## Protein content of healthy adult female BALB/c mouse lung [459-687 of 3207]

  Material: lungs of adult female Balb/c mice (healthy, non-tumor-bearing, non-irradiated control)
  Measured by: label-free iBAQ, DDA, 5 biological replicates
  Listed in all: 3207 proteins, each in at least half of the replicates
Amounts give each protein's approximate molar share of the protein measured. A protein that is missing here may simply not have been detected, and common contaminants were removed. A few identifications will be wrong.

| symbol | protein | abundance (ppm) | detected in |
| --- | --- | --- | --- |
| Pfdn2 | Prefoldin subunit 2 | 210 | 5/5 |
| Fbln5 | Fibulin-5 | 210 | 5/5 |
| Ufm1 | Ubiquitin-fold modifier 1 | 210 | 5/5 |
| Cbr3 | Carbonyl reductase [NADPH] 3 | 200 | 5/5 |
| Adh1 | Alcohol dehydrogenase 1 | 200 | 5/5 |
| Hmga2 | High mobility group protein HMGI-C | 200 | 5/5 |
| Esam | Endothelial cell-selective adhesion molecule | 200 | 5/5 |
| Psmd9 | 26S proteasome non-ATPase regulatory subunit 9 | 200 | 5/5 |
| Dag1 | Dystroglycan 1 | 200 | 5/5 |
| Rps15 | Small ribosomal subunit protein uS19 | 200 | 5/5 |
| Psmc1 | 26S proteasome regulatory subunit 4 | 200 | 5/5 |
| Alyref | THO complex subunit 4 | 200 | 5/5 |
| Bin1 | Myc box-dependent-interacting protein 1 | 200 | 5/5 |
| Capns1 | Calpain small subunit 1 | 200 | 5/5 |
| Icam1 | Intercellular adhesion molecule 1 | 200 | 5/5 |
| Hnrnpa1 | Heterogeneous nuclear ribonucleoprotein A1 | 200 | 5/5 |
| Sh3gl1 | Endophilin-A2 | 200 | 5/5 |
| G3bp1 | Ras GTPase-activating protein-binding protein 1 | 200 | 5/5 |
| Psma5 | Proteasome subunit alpha type-5 | 200 | 5/5 |
| Atp5mk | ATP synthase F(0) complex subunit k, mitochondrial | 200 | 5/5 |
| Ppp2r1a | Serine/threonine-protein phosphatase 2A 65 kDa regulatory subunit A alpha isoform | 200 | 5/5 |
| Gatd3 | Glutamine amidotransferase-like class 1 domain-containing protein 3, mitochondrial | 200 | 5/5 |
| Ubxn1 | UBX domain-containing protein 1 | 200 | 5/5 |
| Clec3b | Tetranectin | 200 | 5/5 |
| Kras | GTPase KRas | 190 | 5/5 |
| Sftpd | Pulmonary surfactant-associated protein D | 190 | 5/5 |
| Fga | Fibrinogen alpha chain | 190 | 5/5 |
| Tpt1 | Translationally-controlled tumor protein | 190 | 5/5 |
| Niban2 | Protein Niban 2 | 190 | 5/5 |
| Retnlg | Resistin-like gamma | 190 | 5/5 |
| Fam107b | Protein FAM107B | 190 | 5/5 |
| Gap43 | Neuromodulin | 190 | 5/5 |
| Ndufb7 | NADH dehydrogenase [ubiquinone] 1 beta subcomplex subunit 7 | 190 | 5/5 |
| Cyc1 | Cytochrome c1, heme protein, mitochondrial | 190 | 5/5 |
| Krt18 | Keratin, type I cytoskeletal 18 | 190 | 5/5 |
| Uqcrfs1 | Cytochrome b-c1 complex subunit Rieske, mitochondrial | 190 | 5/5 |
| Spr | Sepiapterin reductase | 190 | 5/5 |
| Cdv3 | Protein CDV3 | 190 | 5/5 |
| Hebp1 | Heme-binding protein 1 | 190 | 5/5 |
| Apoc1 | Apolipoprotein C-I | 180 | 5/5 |
| Cdc37 | Hsp90 co-chaperone Cdc37 | 180 | 5/5 |
| Gsto1 | Glutathione S-transferase omega-1 | 180 | 5/5 |
| Eef2 | Elongation factor 2 | 180 | 5/5 |
| Cd84 | SLAM family member 5 | 180 | 5/5 |
| Akr1b1 | Aldo-keto reductase family 1 member B1 | 180 | 5/5 |
| Pacsin3 | Protein kinase C and casein kinase II substrate protein 3 | 180 | 5/5 |
| Stx4 | Syntaxin-4 | 180 | 5/5 |
| Tmem100 | Transmembrane protein 100 | 180 | 5/5 |
| Snx12 | Sorting nexin-12 | 180 | 5/5 |
| Ssr1 | Translocon-associated protein subunit alpha | 180 | 5/5 |
| Ensa | Alpha-endosulfine | 180 | 5/5 |
| Acadl | Long-chain specific acyl-CoA dehydrogenase, mitochondrial | 180 | 5/5 |
| Psip1 | PC4 and SFRS1-interacting protein | 180 | 5/5 |
| Cd81 | CD81 antigen | 180 | 5/5 |
| Ehd1 | EH domain-containing protein 1 | 180 | 5/5 |
| Myh14 | Myosin-14 | 180 | 5/5 |
| Fblim1 | Filamin-binding LIM protein 1 | 180 | 5/5 |
| Eva1b | Protein eva-1 homolog B | 180 | 5/5 |
| Ktn1 | Kinectin | 180 | 5/5 |
| Pglyrp1 | Peptidoglycan recognition protein 1 | 170 | 5/5 |
| Edf1 | Endothelial differentiation-related factor 1 | 170 | 5/5 |
| Prdx4 | Peroxiredoxin-4 | 170 | 5/5 |
| Snx3 | Sorting nexin-3 | 170 | 5/5 |
| Gdi2 | Rab GDP dissociation inhibitor beta | 170 | 5/5 |
| Tmod3 | Tropomodulin-3 | 170 | 5/5 |
| Prkar1a | cAMP-dependent protein kinase type I-alpha regulatory subunit | 170 | 5/5 |
| Cox4i1 | Cytochrome c oxidase subunit 4 isoform 1, mitochondrial | 170 | 5/5 |
| Stk24 | Serine/threonine-protein kinase 24 | 170 | 5/5 |
| Hook3 | Protein Hook homolog 3 | 170 | 5/5 |
| Hopx | Homeodomain-only protein | 170 | 5/5 |
| Cyb5r3 | NADH-cytochrome b5 reductase 3 | 170 | 5/5 |
| Psmc6 | 26S proteasome regulatory subunit 10B | 170 | 5/5 |
| Rnh1 | Ribonuclease inhibitor | 170 | 5/5 |
| Ezr | Ezrin | 170 | 5/5 |
| H2-L | H-2 class I histocompatibility antigen, L-D alpha chain | 170 | 5/5 |
| Uqcrc1 | Cytochrome b-c1 complex subunit 1, mitochondrial | 170 | 5/5 |
| Ogn | Mimecan | 170 | 5/5 |
| Klc1 | Kinesin light chain 1 | 170 | 5/5 |
| Parva | Alpha-parvin | 170 | 5/5 |
| Cttnbp2nl | CTTNBP2 N-terminal-like protein | 170 | 5/5 |
| Ssb | Lupus La protein homolog | 170 | 5/5 |
| Pcyt1a | Choline-phosphate cytidylyltransferase A | 170 | 5/5 |
| Rpsa | Small ribosomal subunit protein uS2 | 170 | 5/5 |
| Pdcd10 | Programmed cell death protein 10 | 170 | 5/5 |
| Itpa | Inosine triphosphate pyrophosphatase | 170 | 5/5 |
| Cd2ap | CD2-associated protein | 170 | 5/5 |
| Lrrfip2 | Leucine-rich repeat flightless-interacting protein 2 | 170 | 5/5 |
| Palmd | Palmdelphin | 170 | 5/5 |
| Pls3 | Plastin-3 | 170 | 5/5 |
| Chchd2 | Coiled-coil-helix-coiled-coil-helix domain-containing protein 2 | 170 | 5/5 |
| Hgs | Hepatocyte growth factor-regulated tyrosine kinase substrate | 160 | 5/5 |
| Tpd52 | Tumor protein D52 | 160 | 5/5 |
| Ckmt2 | Creatine kinase S-type, mitochondrial | 160 | 5/5 |
| Ap2a2 | AP-2 complex subunit alpha-2 | 160 | 5/5 |
| Gc | Vitamin D-binding protein | 160 | 5/5 |
| Lpp | Lipoma-preferred partner homolog | 160 | 5/5 |
| Srsf1 | Serine/arginine-rich splicing factor 1 | 160 | 5/5 |
| Snrpa1 | U2 small nuclear ribonucleoprotein A' | 160 | 5/5 |
| Fis1 | Mitochondrial fission 1 protein | 160 | 5/5 |
| Tor1aip1 | Torsin-1A-interacting protein 1 | 160 | 5/5 |
| Ebna1bp2 | Probable rRNA-processing protein EBP2 | 160 | 5/5 |
| Nhp2 | H/ACA ribonucleoprotein complex subunit 2 | 160 | 5/5 |
| Cndp2 | Cytosolic non-specific dipeptidase | 160 | 5/5 |
| Rangap1 | Ran GTPase-activating protein 1 | 160 | 5/5 |
| Coro1a | Coronin-1A | 160 | 5/5 |
| Snca | Alpha-synuclein | 160 | 5/5 |
| Sfn | 14-3-3 protein sigma | 160 | 5/5 |
| Mcam | Cell surface glycoprotein MUC18 | 160 | 5/5 |
| Stx3 | Syntaxin-3 | 160 | 5/5 |
| Sh3glb1 | Endophilin-B1 | 160 | 5/5 |
| Eef1b | Elongation factor 1-beta | 160 | 5/5 |
| Tpr | Nucleoprotein TPR | 150 | 5/5 |
| Cdc26 | Anaphase-promoting complex subunit CDC26 | 150 | 5/5 |
| Ldhb | L-lactate dehydrogenase B chain | 150 | 5/5 |
| Purb | Transcriptional regulator protein Pur-beta | 150 | 5/5 |
| Dctn2 | Dynactin subunit 2 | 150 | 5/5 |
| Atp1a1 | Sodium/potassium-transporting ATPase subunit alpha-1 | 150 | 5/5 |
| Mbp | Myelin basic protein | 150 | 5/5 |
| Tubb2b | Tubulin beta-2B chain | 150 | 5/5 |
| Slc25a3 | Solute carrier family 25 member 3 | 150 | 5/5 |
| Mprip | Myosin phosphatase Rho-interacting protein | 150 | 5/5 |
| Hnrnpu | Heterogeneous nuclear ribonucleoprotein U | 150 | 5/5 |
| Rps18 | Small ribosomal subunit protein uS13 | 150 | 5/5 |
| Septin11 | Septin-11 | 150 | 5/5 |
| Sub1 | Activated RNA polymerase II transcriptional coactivator p15 | 150 | 5/5 |
| Commd1 | COMM domain-containing protein 1 | 150 | 5/5 |
| Vdac1 | Non-selective voltage-gated ion channel VDAC1 | 150 | 5/5 |
| Chmp5 | Charged multivesicular body protein 5 | 150 | 5/5 |
| Entpd1 | Ectonucleoside triphosphate diphosphohydrolase 1 | 150 | 5/5 |
| Rplp0 | Large ribosomal subunit protein uL10 | 150 | 5/5 |
| Fth1 | Ferritin heavy chain | 150 | 5/5 |
| Rbbp4 | Histone-binding protein RBBP4 | 150 | 5/5 |
| Acat1 | Acetyl-CoA acetyltransferase, mitochondrial | 150 | 5/5 |
| Etfb | Electron transfer flavoprotein subunit beta | 150 | 5/5 |
| Taldo1 | Transaldolase | 150 | 5/5 |
| Add1 | Alpha-adducin | 150 | 5/5 |
| Napg | Gamma-soluble NSF attachment protein | 140 | 5/5 |
| Fkbp2 | Peptidyl-prolyl cis-trans isomerase FKBP2 | 140 | 5/5 |
| Gnb2 | Guanine nucleotide-binding protein G(I)/G(S)/G(T) subunit beta-2 | 140 | 5/5 |
| Gsta3 | Glutathione S-transferase A3 | 140 | 5/5 |
| Gsta4 | Glutathione S-transferase A4 | 140 | 5/5 |
| Rpl23a | Large ribosomal subunit protein uL23 | 140 | 5/5 |
| Sypl1 | Synaptophysin-like protein 1 | 140 | 5/5 |
| Irf2bpl | Probable E3 ubiquitin-protein ligase IRF2BPL | 140 | 5/5 |
| Eno3 | Beta-enolase | 140 | 5/5 |
| Ube2d3/Ube2d2 | Ubiquitin-conjugating enzyme E2 D3 | 140 | 5/5 |
| Bag3 | BAG family molecular chaperone regulator 3 | 140 | 5/5 |
| Ndufa5 | NADH dehydrogenase [ubiquinone] 1 alpha subcomplex subunit 5 | 140 | 5/5 |
| Glod4 | Glyoxalase domain-containing protein 4 | 140 | 5/5 |
| Msrb3 | Methionine-R-sulfoxide reductase B3, mitochondrial | 140 | 5/5 |
| Pdlim5 | PDZ and LIM domain protein 5 | 140 | 5/5 |
| Ocln | Occludin | 140 | 5/5 |
| Septin7 | Septin-7 | 140 | 5/5 |
| Bst2 | Bone marrow stromal antigen 2 | 140 | 5/5 |
| Dnajc5 | DnaJ homolog subfamily C member 5 | 140 | 5/5 |
| Sh3glb2 | Endophilin-B2 | 140 | 5/5 |
| Tuba1b | Tubulin alpha-1B chain | 140 | 5/5 |
| Rab7a | Ras-related protein Rab-7a | 140 | 5/5 |
| Cyp2f2 | Cytochrome P450 2F2 | 140 | 5/5 |
| Glipr2 | Golgi-associated plant pathogenesis-related protein 1 | 140 | 5/5 |
| Dynlrb1 | Dynein light chain roadblock-type 1 | 140 | 5/5 |
| Eif1ax/Eif1a | Eukaryotic translation initiation factor 1A, X-chromosomal | 140 | 5/5 |
| Aldh1a7 | Aldehyde dehydrogenase, cytosolic 1 | 140 | 5/5 |
| Hddc3 | Guanosine-3',5'-bis(diphosphate) 3'-pyrophosphohydrolase MESH1 | 140 | 5/5 |
| Kng1 | Kininogen-1 | 140 | 5/5 |
| Ndufs4 | NADH dehydrogenase [ubiquinone] iron-sulfur protein 4, mitochondrial | 140 | 5/5 |
| Pak2 | Serine/threonine-protein kinase PAK 2 | 140 | 5/5 |
| Eif5 | Eukaryotic translation initiation factor 5 | 140 | 5/5 |
| Rhog | Rho-related GTP-binding protein RhoG | 140 | 5/5 |
| Hspg2 | Basement membrane-specific heparan sulfate proteoglycan core protein | 140 | 5/5 |
| Ftl1 | Ferritin light chain 1 | 140 | 5/5 |
| Efnb1 | Ephrin-B1 | 130 | 5/5 |
| Vat1 | Synaptic vesicle membrane protein VAT-1 homolog | 130 | 5/5 |
| Rdx | Radixin | 130 | 5/5 |
| Hcls1 | Hematopoietic lineage cell-specific protein | 130 | 5/5 |
| Snw1 | SNW domain-containing protein 1 | 130 | 5/5 |
| Rcsd1 | CapZ-interacting protein | 130 | 5/5 |
| Dpep1 | Dipeptidase 1 | 130 | 5/5 |
| Srp19 | Signal recognition particle 19 kDa protein | 130 | 5/5 |
| Rbpms | RNA-binding protein with multiple splicing | 130 | 5/5 |
| Rai14 | Ankycorbin | 130 | 5/5 |
| Cltc | Clathrin heavy chain 1 | 130 | 5/5 |
| Mx1 | Interferon-induced GTP-binding protein Mx1 | 130 | 5/5 |
| Erp29 | Endoplasmic reticulum resident protein 29 | 130 | 5/5 |
| Abi1 | Abl interactor 1 | 130 | 5/5 |
| Col6a1 | Collagen alpha-1(VI) chain | 130 | 5/5 |
| Actn1 | Alpha-actinin-1 | 130 | 5/5 |
| Ifi35 | Interferon-induced 35 kDa protein homolog | 130 | 5/5 |
| Snrpd2 | Small nuclear ribonucleoprotein Sm D2 | 130 | 5/5 |
| M6pr | Cation-dependent mannose-6-phosphate receptor | 130 | 5/5 |
| Ppid | Peptidyl-prolyl cis-trans isomerase D | 130 | 5/5 |
| Txndc5 | Thioredoxin domain-containing protein 5 | 130 | 5/5 |
| Ppp1r12c | Protein phosphatase 1 regulatory subunit 12C | 130 | 5/5 |
| Ces1c | Carboxylesterase 1C | 130 | 5/5 |
| Adk | Adenosine kinase | 130 | 5/5 |
| Lgals3 | Galectin-3 | 130 | 5/5 |
| Fnbp1l | Formin-binding protein 1-like | 130 | 5/5 |
| Rps29 | Small ribosomal subunit protein uS14 | 120 | 4/5 |
| Pqbp1 | Polyglutamine-binding protein 1 | 120 | 5/5 |
| Hexim1 | Protein HEXIM1 | 120 | 5/5 |
| Erc1 | ELKS/Rab6-interacting/CAST family member 1 | 120 | 5/5 |
| Chchd6 | MICOS complex subunit Mic25 | 120 | 5/5 |
| Cxadr | Coxsackievirus and adenovirus receptor homolog | 120 | 5/5 |
| Atp2a2 | Sarcoplasmic/endoplasmic reticulum calcium ATPase 2 | 120 | 5/5 |
| Ctsb | Cathepsin B | 120 | 5/5 |
| Mme | Neprilysin | 120 | 5/5 |
| Ccdc43 | Coiled-coil domain-containing protein 43 | 120 | 5/5 |
| Dnaja1 | DnaJ homolog subfamily A member 1 | 120 | 5/5 |
| Phactr4 | Phosphatase and actin regulator 4 | 120 | 5/5 |
| Cisd1 | CDGSH iron-sulfur domain-containing protein 1 | 120 | 5/5 |
| Krt8 | Keratin, type II cytoskeletal 8 | 120 | 5/5 |
| Sart1 | U4/U6.U5 tri-snRNP-associated protein 1 | 120 | 5/5 |
| Ppp1r2 | Protein phosphatase inhibitor 2 | 120 | 5/5 |
| Dcn | Decorin | 120 | 5/5 |
| Khsrp | Far upstream element-binding protein 2 | 120 | 5/5 |
| App | Amyloid-beta precursor protein | 120 | 5/5 |
| Pafah1b2 | Platelet-activating factor acetylhydrolase IB subunit alpha2 | 120 | 5/5 |
| Thy1 | Thy-1 membrane glycoprotein | 120 | 5/5 |
| Cd200 | OX-2 membrane glycoprotein | 120 | 5/5 |
| Aip | AH receptor-interacting protein | 120 | 5/5 |
| Srsf3 | Serine/arginine-rich splicing factor 3 | 120 | 5/5 |
| Acyp1 | Acylphosphatase-1 | 120 | 5/5 |
| Smap | Small acidic protein | 120 | 5/5 |
| Hsp90aa1 | Heat shock protein HSP 90-alpha | 120 | 5/5 |
| Eps8l2 | Epidermal growth factor receptor kinase substrate 8-like protein 2 | 120 | 5/5 |
| S100a4 | Protein S100-A4 | 120 | 5/5 |
| Plekho2 | Pleckstrin homology domain-containing family O member 2 | 120 | 5/5 |
| Ciapin1 | Anamorsin | 120 | 5/5 |
| Rps27 | Small ribosomal subunit protein eS27 | 120 | 5/5 |